## PA14_71000, Putative lycine betaine/L-proline ABC transporter, ATP-binding subunit, Pseudomonas aeruginosa

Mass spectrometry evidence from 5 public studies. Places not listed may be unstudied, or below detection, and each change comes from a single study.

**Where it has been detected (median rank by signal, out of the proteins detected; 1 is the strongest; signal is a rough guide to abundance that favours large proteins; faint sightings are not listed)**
* cultured cells  no. 1500 of 2500 (4 studies, 1200 to 1600)

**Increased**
* nutrient-replete growth vs 48 h nitrogen starvation [Pseudomonas aeruginosa UCBPP-PA14 cells in MOPS minimal medium]: 1.5× (n=4)
* 6 h vs 1 h of growth [Pseudomonas aeruginosa PA14 liquid cultures]: 3.1× (n=4)
* 10 h vs 1 h of growth [Pseudomonas aeruginosa PA14 liquid cultures]: 1.5× (n=4)